# Glutathione peroxidase (gpx-7) in Caenorhabditis elegans

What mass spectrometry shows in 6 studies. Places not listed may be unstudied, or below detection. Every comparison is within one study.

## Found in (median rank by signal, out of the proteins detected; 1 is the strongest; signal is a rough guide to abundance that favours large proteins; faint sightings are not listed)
- whole body; no. 2800 of 4900 (2 studies, 2600 to 3000)
- whole animal; no. 2900 of 5200 (2 studies, 2500 to 3300)

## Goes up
- day 15 vs day 1 of adulthood, wild type [whole adult C. elegans worms]: 9.5-fold (n=4)

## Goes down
- UV-B (60 mJ/cm2, 6 h) vs mock treatment [whole L1 larvae of Caenorhabditis elegans (wild type N2)]: 14-fold (n=5)
- ufd-3 mutant vs wild type [whole Caenorhabditis elegans worms]: 3.1-fold (n=3)
- daf-2(e1370) vs wild type, both at day 15 of adulthood [whole adult C. elegans worms]: 1.6-fold (n=4)

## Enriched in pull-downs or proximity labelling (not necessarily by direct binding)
- Hsp16.2 pull-down vs pre-immune serum control, at 37 °C [antiserum co-immunoprecipitations from lysate of mixed-stage Caenorhabditis elegans worms]: quantified only in Hsp16.2 37 °C (n=3)